Title: leuS, Leucine--tRNA ligase, Yersinia pestis

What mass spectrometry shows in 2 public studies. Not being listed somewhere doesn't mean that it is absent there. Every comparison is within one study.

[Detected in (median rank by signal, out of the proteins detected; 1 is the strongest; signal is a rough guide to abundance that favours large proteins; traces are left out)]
- cultured cells; no. 24 of 1600 (1 study)
- flea proventriculus (Yersinia pestis with Xenopsylla cheopis); no. 420 of 1300 (1 study)

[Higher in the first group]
- Yersinia pestis KIM10+ grown in LB broth at 37 °C to mid-exponential phase; hdfR deletion vs wild type, grown at 37 °C: 1.6x (n=5)